**Phosphomevalonate kinase (erg8), Schizosaccharomyces pombe**

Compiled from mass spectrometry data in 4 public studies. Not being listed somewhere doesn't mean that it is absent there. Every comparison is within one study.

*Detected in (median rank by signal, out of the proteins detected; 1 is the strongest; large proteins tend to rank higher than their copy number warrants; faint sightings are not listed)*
cultured cells; #1500 of 2400 (3 studies, 1200 to 1900)

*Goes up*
phosphate starvation for 12 h vs phosphate-replete medium — culture medium of Schizosaccharomyces pombe cells grown in defined synthetic medium for 12 h — 3.4-fold (n=3)

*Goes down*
thiamine (4 h, slp1 repression) vs 0 h — fission yeast p41-nmt1:slp1 cells grown in EMM — 1.6-fold (n=4)